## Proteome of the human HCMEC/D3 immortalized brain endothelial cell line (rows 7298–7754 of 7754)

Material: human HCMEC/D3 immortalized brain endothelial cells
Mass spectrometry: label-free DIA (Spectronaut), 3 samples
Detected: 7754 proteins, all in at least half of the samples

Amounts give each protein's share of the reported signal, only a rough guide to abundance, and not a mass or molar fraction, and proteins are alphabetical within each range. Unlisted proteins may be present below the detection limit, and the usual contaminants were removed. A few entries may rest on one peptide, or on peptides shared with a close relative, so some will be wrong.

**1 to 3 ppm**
{"Gene": "ABCA1", "Accession": "O95477"}
{"Gene": "ACKR3", "Accession": "P25106"}
{"Gene": "ADAT1", "Accession": "Q9BUB4"}
{"Gene": "AEBP1", "Accession": "Q8IUX7"}
{"Gene": "AFAP1L2", "Accession": "Q8N4X5"}
{"Gene": "ALDH5A1", "Accession": "P51649"}
{"Gene": "AMN1", "Accession": "Q8IY45"}
{"Gene": "ANO8", "Accession": "Q9HCE9"}
{"Gene": "APCDD1", "Accession": "Q8J025"}
{"Gene": "ARR3", "Accession": "P36575"}
{"Gene": "ARSD", "Accession": "P51689"}
{"Gene": "ASPHD2", "Accession": "Q6ICH7"}
{"Gene": "B4GALT5", "Accession": "O43286"}
{"Gene": "BACE1", "Accession": "P56817"}
{"Gene": "BCL6B", "Accession": "Q8N143"}
{"Gene": "BEND3", "Accession": "Q5T5X7"}
{"Gene": "BMP1", "Accession": "P13497"}
{"Gene": "BNC1", "Accession": "Q01954"}
{"Gene": "BTD", "Accession": "P43251"}
{"Gene": "C15orf39", "Accession": "Q6ZRI6"}
{"Gene": "C1QTNF5", "Accession": "Q9BXJ0"}
{"Gene": "C6orf132", "Accession": "Q5T0Z8"}
{"Gene": "CA8", "Accession": "P35219"}
{"Gene": "CAMTA2", "Accession": "O94983"}
{"Gene": "CARD8", "Accession": "Q9Y2G2"}
{"Gene": "CASP9", "Accession": "P55211"}
{"Gene": "CDC42EP5", "Accession": "Q6NZY7"}
{"Gene": "CDK19", "Accession": "Q9BWU1"}
{"Gene": "CEND1", "Accession": "Q8N111"}
{"Gene": "CENPO", "Accession": "Q9BU64"}
{"Gene": "CEP20", "Accession": "Q96NB1"}
{"Gene": "CERS1", "Accession": "P27544"}
{"Gene": "CFI", "Accession": "P05156"}
{"Gene": "CHST7", "Accession": "Q9NS84"}
{"Gene": "CIR1", "Accession": "Q86X95"}
{"Gene": "CLDN5", "Accession": "O00501"}
{"Gene": "CLIC2", "Accession": "O15247"}
{"Gene": "CMTM3", "Accession": "Q96MX0"}
{"Gene": "COL11A1", "Accession": "P12107"}
{"Gene": "COL6A2", "Accession": "P12110"}
{"Gene": "CPM", "Accession": "P14384"}
{"Gene": "CPS1", "Accession": "P31327"}
{"Gene": "CPVL", "Accession": "Q9H3G5"}
{"Gene": "CRHBP", "Accession": "P24387"}
{"Gene": "CRYM", "Accession": "Q14894"}
{"Gene": "CSGALNACT1", "Accession": "Q8TDX6"}
{"Gene": "CYFIP2", "Accession": "Q96F07"}
{"Gene": "CYP1B1", "Accession": "Q16678"}
{"Gene": "CYP27A1", "Accession": "Q02318"}
{"Gene": "DACH1", "Accession": "Q9UI36"}
{"Gene": "DDR2", "Accession": "Q16832"}
{"Gene": "DDX3Y", "Accession": "O15523"}
{"Gene": "DFFB", "Accession": "O76075"}
{"Gene": "DIPK2B", "Accession": "Q9H7Y0"}
{"Gene": "DISC1", "Accession": "Q9NRI5"}
{"Gene": "DKK3", "Accession": "Q9UBP4"}
{"Gene": "DLC1", "Accession": "Q96QB1"}
{"Gene": "DLL4", "Accession": "Q9NR61"}
{"Gene": "DNAH8", "Accession": "Q96JB1"}
{"Gene": "DNAJC25", "Accession": "Q9H1X3"}
{"Gene": "DNAJC6", "Accession": "O75061"}
{"Gene": "DOP1A", "Accession": "Q5JWR5"}
{"Gene": "DTX3", "Accession": "Q8N9I9"}
{"Gene": "DXO", "Accession": "O77932"}
{"Gene": "E4F1", "Accession": "Q66K89"}
{"Gene": "EFNB2", "Accession": "P52799"}
{"Gene": "ELP5", "Accession": "Q8TE02"}
{"Gene": "EPHX4", "Accession": "Q8IUS5"}
{"Gene": "ERICH1", "Accession": "Q86X53"}
{"Gene": "ERO1B", "Accession": "Q86YB8"}
{"Gene": "ESM1", "Accession": "Q9NQ30"}
{"Gene": "ETFRF1", "Accession": "Q6IPR1"}
{"Gene": "EVI5", "Accession": "O60447"}
{"Gene": "EXOC3L2", "Accession": "Q2M3D2"}
{"Gene": "EZH2", "Accession": "Q15910"}
{"Gene": "FAM124B", "Accession": "Q9H5Z6"}
{"Gene": "FAM162B", "Accession": "Q5T6X4"}
{"Gene": "FAM169A", "Accession": "Q9Y6X4"}
{"Gene": "FAM193B", "Accession": "Q96PV7"}
{"Gene": "FAM210B", "Accession": "Q96KR6"}
{"Gene": "FAM219B", "Accession": "Q5XKK7"}
{"Gene": "FAM43A", "Accession": "Q8N2R8"}
{"Gene": "FAM50B", "Accession": "Q9Y247"}
{"Gene": "FAR2", "Accession": "Q96K12"}
{"Gene": "FARP1", "Accession": "Q9Y4F1"}
{"Gene": "FASTK", "Accession": "Q14296"}
{"Gene": "FAT1", "Accession": "Q14517"}
{"Gene": "FBLN1", "Accession": "P23142"}
{"Gene": "FBXL7", "Accession": "Q9UJT9"}
{"Gene": "FERMT1", "Accession": "Q9BQL6"}
{"Gene": "FERRY3", "Accession": "Q9NQ89"}
{"Gene": "FGD6", "Accession": "Q6ZV73"}
{"Gene": "FHIT", "Accession": "P49789"}
{"Gene": "FILIP1", "Accession": "Q7Z7B0"}
{"Gene": "FOXO1", "Accession": "Q12778"}
{"Gene": "FRMD5", "Accession": "Q7Z6J6"}
{"Gene": "FUNDC1", "Accession": "Q8IVP5"}
{"Gene": "GAB1", "Accession": "Q13480"}
{"Gene": "GIMAP6", "Accession": "Q6P9H5"}
{"Gene": "GJA4", "Accession": "P35212"}
{"Gene": "GLI3", "Accession": "P10071"}
{"Gene": "GLRX2", "Accession": "Q9NS18"}
{"Gene": "GPR143", "Accession": "P51810"}
{"Gene": "GPRIN3", "Accession": "Q6ZVF9"}
{"Gene": "GRAMD4", "Accession": "Q6IC98"}
{"Gene": "GRAP", "Accession": "Q13588"}
{"Gene": "HACD1", "Accession": "B0YJ81"}
{"Gene": "HHEX", "Accession": "Q03014"}
{"Gene": "HNMT", "Accession": "P50135"}
{"Gene": "HOXA5", "Accession": "P20719"}
{"Gene": "HOXB4", "Accession": "P17483"}
{"Gene": "HOXB6", "Accession": "P17509"}
{"Gene": "HOXB9", "Accession": "P17482"}
{"Gene": "HTRA3", "Accession": "P83110"}
{"Gene": "ICOSLG", "Accession": "O75144"}
{"Gene": "IFT88", "Accession": "Q13099"}
{"Gene": "IGFBP3", "Accession": "P17936"}
{"Gene": "IL3RA", "Accession": "P26951"}
{"Gene": "IL4I1", "Accession": "Q96RQ9"}
{"Gene": "INAFM2", "Accession": "P0DMQ5"}
{"Gene": "ITGA11", "Accession": "Q9UKX5"}
{"Gene": "ITGA9", "Accession": "Q13797"}
{"Gene": "ITPRIPL2", "Accession": "Q3MIP1"}
{"Gene": "JAM2", "Accession": "P57087"}
{"Gene": "KAT14", "Accession": "Q9H8E8"}
{"Gene": "KDM5B", "Accession": "Q9UGL1"}
{"Gene": "KLHDC10", "Accession": "Q6PID8"}
{"Gene": "KLHL14", "Accession": "Q9P2G3"}
{"Gene": "KMT2B", "Accession": "Q9UMN6"}
{"Gene": "KMT2D", "Accession": "O14686"}
{"Gene": "L3MBTL3", "Accession": "Q96JM7"}
{"Gene": "LAPTM5", "Accession": "Q13571"}
{"Gene": "LBH", "Accession": "Q53QV2"}
{"Gene": "LCP2", "Accession": "Q13094"}
{"Gene": "LDB2", "Accession": "O43679"}
{"Gene": "LEF1", "Accession": "Q9UJU2"}
{"Gene": "LGALS9", "Accession": "O00182"}
{"Gene": "LIN28A", "Accession": "Q9H9Z2"}
{"Gene": "LIN28B", "Accession": "Q6ZN17"}
{"Gene": "LIN7A", "Accession": "O14910"}
{"Gene": "LINC00032", "Accession": "P0C843"}
{"Gene": "LIPG", "Accession": "Q9Y5X9"}
{"Gene": "LMO2", "Accession": "P25791"}
{"Gene": "LPL", "Accession": "P06858"}
{"Gene": "LRATD2", "Accession": "Q96KN1"}
{"Gene": "LRRC32", "Accession": "Q14392"}
{"Gene": "LRRC8B", "Accession": "Q6P9F7"}
{"Gene": "LSAMP", "Accession": "Q13449"}
{"Gene": "MAFB", "Accession": "Q9Y5Q3"}
{"Gene": "MAGI1", "Accession": "Q96QZ7"}
{"Gene": "MAN1C1", "Accession": "Q9NR34"}
{"Gene": "MANBA", "Accession": "O00462"}
{"Gene": "MANSC1", "Accession": "Q9H8J5"}
{"Gene": "MARK1", "Accession": "Q9P0L2"}
{"Gene": "MAST4", "Accession": "O15021"}
{"Gene": "MDM2", "Accession": "Q00987"}
{"Gene": "MFSD9", "Accession": "Q8NBP5"}
{"Gene": "MGA", "Accession": "Q8IWI9"}
{"Gene": "MGP", "Accession": "P08493"}
{"Gene": "MIER2", "Accession": "Q8N344"}
{"Gene": "MKNK2", "Accession": "Q9HBH9"}
{"Gene": "MLX", "Accession": "Q9UH92"}
{"Gene": "MMAA", "Accession": "Q8IVH4"}
{"Gene": "MMD", "Accession": "Q15546"}
{"Gene": "MMP1", "Accession": "P03956"}
{"Gene": "MMP2", "Accession": "P08253"}
{"Gene": "MT-ND1", "Accession": "P03886"}
{"Gene": "MT1E", "Accession": "P04732"}
{"Gene": "MYO7B", "Accession": "Q6PIF6"}
{"Gene": "N4BP2", "Accession": "Q86UW6"}
{"Gene": "NADK", "Accession": "O95544"}
{"Gene": "NARF", "Accession": "Q9UHQ1"}
{"Gene": "NCOA2", "Accession": "Q15596"}
{"Gene": "NDRG4", "Accession": "Q9ULP0"}
{"Gene": "NEDD9", "Accession": "Q14511"}
{"Gene": "NFATC1", "Accession": "O95644"}
{"Gene": "NFATC2", "Accession": "Q13469"}
{"Gene": "NFATC4", "Accession": "Q14934"}
{"Gene": "NGFR", "Accession": "P08138"}
{"Gene": "NHS", "Accession": "Q6T4R5"}
{"Gene": "NOCT", "Accession": "Q9UK39"}
{"Gene": "NOVA1", "Accession": "P51513"}
{"Gene": "NPDC1", "Accession": "Q9NQX5"}
{"Gene": "NPR3", "Accession": "P17342"}
{"Gene": "NRG1", "Accession": "Q02297"}
{"Gene": "NRP2", "Accession": "O60462"}
{"Gene": "NTHL1", "Accession": "P78549"}
{"Gene": "NTNG1", "Accession": "Q9Y2I2"}
{"Gene": "NUDT10/NUDT11", "Accession": "Q8NFP7"}
{"Gene": "NUDT12", "Accession": "Q9BQG2"}
{"Gene": "NUDT14", "Accession": "O95848"}
{"Gene": "OTUB2", "Accession": "Q96DC9"}
{"Gene": "PARD3B", "Accession": "Q8TEW8"}
{"Gene": "PBX1", "Accession": "P40424"}
{"Gene": "PDE4D", "Accession": "Q08499"}
{"Gene": "PDE8A", "Accession": "O60658"}
{"Gene": "PEG10", "Accession": "Q86TG7"}
{"Gene": "PGAP4", "Accession": "Q9BRR3"}
{"Gene": "PKIB", "Accession": "Q9C010"}
{"Gene": "PLCB1", "Accession": "Q9NQ66"}
{"Gene": "PLEKHG3", "Accession": "A1L390"}
{"Gene": "PLXDC2", "Accession": "Q6UX71"}
{"Gene": "POLI", "Accession": "Q9UNA4"}
{"Gene": "POMT1", "Accession": "Q9Y6A1"}
{"Gene": "PPM1L", "Accession": "Q5SGD2"}
{"Gene": "PRDM2", "Accession": "Q13029"}
{"Gene": "PRR14L", "Accession": "Q5THK1"}
{"Gene": "PRRX1", "Accession": "P54821"}
{"Gene": "PTGFRN", "Accession": "Q9P2B2"}
{"Gene": "PTP4A3", "Accession": "O75365"}
{"Gene": "PTPRB", "Accession": "P23467"}
{"Gene": "RAB38", "Accession": "P57729"}
{"Gene": "RAB3C", "Accession": "Q96E17"}
{"Gene": "RAB40C", "Accession": "Q96S21"}
{"Gene": "RBMS3", "Accession": "Q6XE24"}
{"Gene": "RBP1", "Accession": "P09455"}
{"Gene": "RCBTB1", "Accession": "Q8NDN9"}
{"Gene": "RCSD1", "Accession": "Q6JBY9"}
{"Gene": "RESF1", "Accession": "Q9HCM1"}
{"Gene": "RFLNA", "Accession": "Q6ZTI6"}
{"Gene": "RFTN2", "Accession": "Q52LD8"}
{"Gene": "RFXANK", "Accession": "O14593"}
{"Gene": "RGS12", "Accession": "O14924"}
{"Gene": "RILP", "Accession": "Q96NA2"}
{"Gene": "RIMS2", "Accession": "Q9UQ26"}
{"Gene": "RNF5", "Accession": "Q99942"}
{"Gene": "RPS6KC1", "Accession": "Q96S38"}
{"Gene": "S100A4", "Accession": "P26447"}
{"Gene": "S1PR1", "Accession": "P21453"}
{"Gene": "SAPCD2", "Accession": "Q86UD0"}
{"Gene": "SCAI", "Accession": "Q8N9R8"}
{"Gene": "SEMA3D", "Accession": "O95025"}
{"Gene": "SENP6", "Accession": "Q9GZR1"}
{"Gene": "SENP8", "Accession": "Q96LD8"}
{"Gene": "SEPTIN5", "Accession": "Q99719"}
{"Gene": "SESN1", "Accession": "Q9Y6P5"}
{"Gene": "SETMAR", "Accession": "Q53H47"}
{"Gene": "SH2D3C", "Accession": "Q8N5H7"}
{"Gene": "SH3RF3", "Accession": "Q8TEJ3"}
{"Gene": "SHROOM4", "Accession": "Q9ULL8"}
{"Gene": "SIDT2", "Accession": "Q8NBJ9"}
{"Gene": "SINHCAF", "Accession": "Q9NP50"}
{"Gene": "SIPA1L2", "Accession": "Q9P2F8"}
{"Gene": "SLC16A7", "Accession": "O60669"}
{"Gene": "SLC22A23", "Accession": "A1A5C7"}
{"Gene": "SLC23A2", "Accession": "Q9UGH3"}
{"Gene": "SLC45A4", "Accession": "Q5BKX6"}
{"Gene": "SLC46A3", "Accession": "Q7Z3Q1"}
{"Gene": "SLC66A2", "Accession": "Q8N2U9"}
{"Gene": "SLC6A6", "Accession": "P31641"}
{"Gene": "SMPD2", "Accession": "O60906"}
{"Gene": "SNCAIP", "Accession": "Q9Y6H5"}
{"Gene": "SNX24", "Accession": "Q9Y343"}
{"Gene": "SNX30", "Accession": "Q5VWJ9"}
{"Gene": "SPIN4", "Accession": "Q56A73"}
{"Gene": "SRD5A3", "Accession": "Q9H8P0"}
{"Gene": "SRPX", "Accession": "P78539"}
{"Gene": "SS18", "Accession": "Q15532"}
{"Gene": "SSTR1", "Accession": "P30872"}
{"Gene": "STC1", "Accession": "P52823"}
{"Gene": "STK33", "Accession": "Q9BYT3"}
{"Gene": "TAL1", "Accession": "P17542"}
{"Gene": "TATDN3", "Accession": "Q17R31"}
{"Gene": "TBC1D25", "Accession": "Q3MII6"}
{"Gene": "TDG", "Accession": "Q13569"}
{"Gene": "TEAD1/TEAD3", "Accession": "P28347"}
{"Gene": "TECPR2", "Accession": "O15040"}
{"Gene": "TGFBR3", "Accession": "Q03167"}
{"Gene": "THY1", "Accession": "P04216"}
{"Gene": "TIAM1", "Accession": "Q13009"}
{"Gene": "TMEM231", "Accession": "Q9H6L2"}
{"Gene": "TMEM26", "Accession": "Q6ZUK4"}
{"Gene": "TMEM47", "Accession": "Q9BQJ4"}
{"Gene": "TNFRSF6B", "Accession": "O95407"}
{"Gene": "TP53I11", "Accession": "O14683"}
{"Gene": "TPD52", "Accession": "P55327"}
{"Gene": "TRPM4", "Accession": "Q8TD43"}
{"Gene": "TRPS1", "Accession": "Q9UHF7"}
{"Gene": "TSPAN18", "Accession": "Q96SJ8"}
{"Gene": "TSPAN2", "Accession": "O60636"}
{"Gene": "TSPAN7", "Accession": "P41732"}
{"Gene": "TSTD1", "Accession": "Q8NFU3"}
{"Gene": "TTC9", "Accession": "Q92623"}
{"Gene": "TUSC1", "Accession": "Q2TAM9"}
{"Gene": "UNC119", "Accession": "Q13432"}
{"Gene": "USHBP1", "Accession": "Q8N6Y0"}
{"Gene": "USP42", "Accession": "Q9H9J4"}
{"Gene": "VASH1", "Accession": "Q7L8A9"}
{"Gene": "WDR59", "Accession": "Q6PJI9"}
{"Gene": "WWC3", "Accession": "Q9ULE0"}
{"Gene": "YIPF1", "Accession": "Q9Y548"}
{"Gene": "ZMAT3", "Accession": "Q9HA38"}
{"Gene": "ZNF131", "Accession": "P52739"}
{"Gene": "ZNF146", "Accession": "Q15072"}
{"Gene": "ZNF219", "Accession": "Q9P2Y4"}
{"Gene": "ZNF423", "Accession": "Q2M1K9"}
{"Gene": "ZNF462", "Accession": "Q96JM2"}
{"Gene": "ZNF516", "Accession": "Q92618"}
{"Gene": "ZNF579", "Accession": "Q8NAF0"}
{"Gene": "ZNF728", "Accession": "P0DKX0"}
{"Gene": "ZNF770", "Accession": "Q6IQ21"}
{"Gene": "ZNF776", "Accession": "Q68DI1"}
{"Gene": "ZNF792", "Accession": "Q3KQV3"}
{"Gene": "ZSCAN18", "Accession": "Q8TBC5"}

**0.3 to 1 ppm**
{"Gene": "ACP5", "Accession": "P13686"}
{"Gene": "ADAM5", "Accession": "Q6NVV9"}
{"Gene": "ADCY7", "Accession": "P51828"}
{"Gene": "ADCY9", "Accession": "O60503"}
{"Gene": "AIRIM", "Accession": "Q9NX04"}
{"Gene": "ALKBH7", "Accession": "Q9BT30"}
{"Gene": "ANKRD13D", "Accession": "Q6ZTN6"}
{"Gene": "ANXA2R", "Accession": "Q3ZCQ2"}
{"Gene": "ARMCX6", "Accession": "Q7L4S7"}
{"Gene": "ASH1L", "Accession": "Q9NR48"}
{"Gene": "ATAD2B", "Accession": "Q9ULI0"}
{"Gene": "CADM4", "Accession": "Q8NFZ8"}
{"Gene": "CAMKMT", "Accession": "Q7Z624"}
{"Gene": "CCDC61", "Accession": "Q9Y6R9"}
{"Gene": "CDH7", "Accession": "Q9ULB5"}
{"Gene": "CEACAM1", "Accession": "P13688"}
{"Gene": "CEP295", "Accession": "Q9C0D2"}
{"Gene": "CEP57", "Accession": "Q86XR8"}
{"Gene": "CHST1", "Accession": "O43916"}
{"Gene": "CHST12", "Accession": "Q9NRB3"}
{"Gene": "CLUAP1", "Accession": "Q96AJ1"}
{"Gene": "CLYBL", "Accession": "Q8N0X4"}
{"Gene": "COX7A1", "Accession": "P24310"}
{"Gene": "CRACR2B", "Accession": "Q8N4Y2"}
{"Gene": "CTH", "Accession": "P32929"}
{"Gene": "CTTNBP2", "Accession": "Q8WZ74"}
{"Gene": "DEPP1", "Accession": "Q9NTK1"}
{"Gene": "DEPTOR", "Accession": "Q8TB45"}
{"Gene": "EDNRB", "Accession": "P24530"}
{"Gene": "ELOVL6", "Accession": "Q9H5J4"}
{"Gene": "EPC1", "Accession": "Q9H2F5"}
{"Gene": "ETV3", "Accession": "P41162"}
{"Gene": "FAAP100", "Accession": "Q0VG06"}
{"Gene": "FAM174B", "Accession": "Q3ZCQ3"}
{"Gene": "FANCE", "Accession": "Q9HB96"}
{"Gene": "FBXL17", "Accession": "Q9UF56"}
{"Gene": "FBXO10", "Accession": "Q9UK96"}
{"Gene": "FBXO11", "Accession": "Q86XK2"}
{"Gene": "FBXO5", "Accession": "Q9UKT4"}
{"Gene": "FBXW8", "Accession": "Q8N3Y1"}
{"Gene": "FIZ1", "Accession": "Q96SL8"}
{"Gene": "FOLH1/FOLH1B", "Accession": "Q04609"}
{"Gene": "FOXF1", "Accession": "Q12946"}
{"Gene": "FOXN3", "Accession": "O00409"}
{"Gene": "GALNT14", "Accession": "Q96FL9"}
{"Gene": "GAS2L1", "Accession": "Q99501"}
{"Gene": "GFOD1", "Accession": "Q9NXC2"}
{"Gene": "GNA14", "Accession": "O95837"}
{"Gene": "GRAMD1B", "Accession": "Q3KR37"}
{"Gene": "HAPLN1", "Accession": "P10915"}
{"Gene": "HLX", "Accession": "Q14774"}
{"Gene": "HOXB8/HOXC8", "Accession": "P17481"}
{"Gene": "HSPB6", "Accession": "O14558"}
{"Gene": "ICA1", "Accession": "Q05084"}
{"Gene": "IDS", "Accession": "P22304"}
{"Gene": "IFT70A/IFT70B", "Accession": "Q86WT1"}
{"Gene": "IGDCC3", "Accession": "Q8IVU1"}
{"Gene": "INKA1", "Accession": "Q96EL1"}
{"Gene": "IQCC", "Accession": "Q4KMZ1"}
{"Gene": "IQCJ-SCHIP1/SCHIP1", "Accession": "B3KU38"}
{"Gene": "JRK", "Accession": "O75564"}
{"Gene": "KCTD8", "Accession": "Q6ZWB6"}
{"Gene": "KIZ", "Accession": "Q2M2Z5"}
{"Gene": "LCORL", "Accession": "Q8N3X6"}
{"Gene": "LCP1", "Accession": "P13796"}
{"Gene": "LEPROTL1", "Accession": "O95214"}
{"Gene": "LRR1", "Accession": "Q96L50"}
{"Gene": "LTBP3", "Accession": "Q9NS15"}
{"Gene": "LY96", "Accession": "Q9Y6Y9"}
{"Gene": "MAPKAPK5", "Accession": "Q8IW41"}
{"Gene": "MMACHC", "Accession": "Q9Y4U1"}
{"Gene": "MTMR3", "Accession": "Q13615"}
{"Gene": "MTRF1L", "Accession": "Q9UGC7"}
{"Gene": "MYCT1", "Accession": "Q8N699"}
{"Gene": "MYSM1", "Accession": "Q5VVJ2"}
{"Gene": "NAT1", "Accession": "P18440"}
{"Gene": "NDN", "Accession": "Q99608"}
{"Gene": "NEK1", "Accession": "Q96PY6"}
{"Gene": "NEK4", "Accession": "P51957"}
{"Gene": "NLGN4X/NLGN1/NLGN4Y/…", "Accession": "Q8N0W4"}
{"Gene": "NPL", "Accession": "Q9BXD5"}
{"Gene": "NRIP1", "Accession": "P48552"}
{"Gene": "NTS", "Accession": "P30990"}
{"Gene": "PCDH10", "Accession": "Q9P2E7"}
{"Gene": "PDE4B", "Accession": "Q07343"}
{"Gene": "PDZD2", "Accession": "O15018"}
{"Gene": "PIEZO2", "Accession": "Q9H5I5"}
{"Gene": "PLCL2", "Accession": "Q9UPR0"}
{"Gene": "PLEKHG2", "Accession": "Q9H7P9"}
{"Gene": "PLXNA3", "Accession": "P51805"}
{"Gene": "PNKD", "Accession": "Q8N490"}
{"Gene": "PRKG1", "Accession": "Q13976"}
{"Gene": "PRMT2", "Accession": "P55345"}
{"Gene": "PRMT6", "Accession": "Q96LA8"}
{"Gene": "PTPRS", "Accession": "Q13332"}
{"Gene": "RAPGEF5", "Accession": "Q92565"}
{"Gene": "RASGRP3", "Accession": "Q8IV61"}
{"Gene": "RHOF", "Accession": "Q9HBH0"}
{"Gene": "RMDN2", "Accession": "Q96LZ7"}
{"Gene": "RNF168", "Accession": "Q8IYW5"}
{"Gene": "RTN2", "Accession": "O75298"}
{"Gene": "RTTN", "Accession": "Q86VV8"}
{"Gene": "SANBR", "Accession": "Q6NSI8"}
{"Gene": "SCML2", "Accession": "Q9UQR0"}
{"Gene": "SDHAF1", "Accession": "A6NFY7"}
{"Gene": "SETD5", "Accession": "Q9C0A6"}
{"Gene": "SIGIRR", "Accession": "Q6IA17"}
{"Gene": "SLC11A2", "Accession": "P49281"}
{"Gene": "SLC25A21", "Accession": "Q9BQT8"}
{"Gene": "SLX4IP", "Accession": "Q5VYV7"}
{"Gene": "SMTNL1", "Accession": "A8MU46"}
{"Gene": "SNX21", "Accession": "Q969T3"}
{"Gene": "SNX25", "Accession": "Q9H3E2"}
{"Gene": "SPOCK1", "Accession": "Q08629"}
{"Gene": "STK16", "Accession": "O75716"}
{"Gene": "STON1", "Accession": "Q9Y6Q2"}
{"Gene": "STS", "Accession": "P08842"}
{"Gene": "SULT1C4", "Accession": "O75897"}
{"Gene": "TACR1", "Accession": "P25103"}
{"Gene": "TAPT1", "Accession": "Q6NXT6"}
{"Gene": "TCHP", "Accession": "Q9BT92"}
{"Gene": "TM4SF18", "Accession": "Q96CE8"}
{"Gene": "TMEM100", "Accession": "Q9NV29"}
{"Gene": "TMEM131L", "Accession": "A2VDJ0"}
{"Gene": "TNFRSF10C", "Accession": "O14798"}
{"Gene": "TNFRSF21", "Accession": "O75509"}
{"Gene": "TNNT3", "Accession": "P45378"}
{"Gene": "TPPP3", "Accession": "Q9BW30"}
{"Gene": "TRIM37", "Accession": "O94972"}
{"Gene": "TRIM71", "Accession": "Q2Q1W2"}
{"Gene": "TRO", "Accession": "Q12816"}
{"Gene": "TSPAN11", "Accession": "A1L157"}
{"Gene": "TSPAN31", "Accession": "Q12999"}
{"Gene": "TYW1B/TYW1", "Accession": "Q6NUM6"}
{"Gene": "UPF3A", "Accession": "Q9H1J1"}
{"Gene": "USP38", "Accession": "Q8NB14"}
{"Gene": "USP6NL", "Accession": "Q92738"}
{"Gene": "WIPF1", "Accession": "O43516"}
{"Gene": "WWOX", "Accession": "Q9NZC7"}
{"Gene": "ZBTB34", "Accession": "Q8NCN2"}
{"Gene": "ZC3H6", "Accession": "P61129"}
{"Gene": "ZCCHC2", "Accession": "Q9C0B9"}
{"Gene": "ZNF121", "Accession": "P58317"}
{"Gene": "ZNF234/ZNF226", "Accession": "Q14588"}
{"Gene": "ZNF276", "Accession": "Q8N554"}
{"Gene": "ZNF532", "Accession": "Q9HCE3"}
{"Gene": "ZNF574", "Accession": "Q6ZN55"}
{"Gene": "ZNF597", "Accession": "Q96LX8"}
{"Gene": "ZNF691", "Accession": "Q5VV52"}

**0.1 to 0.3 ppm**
{"Gene": "KIF3C", "Accession": "O14782"}
{"Gene": "RBM47", "Accession": "A0AV96"}
{"Gene": "SLC25A36", "Accession": "Q96CQ1"}
{"Gene": "ZNF697", "Accession": "Q5TEC3"}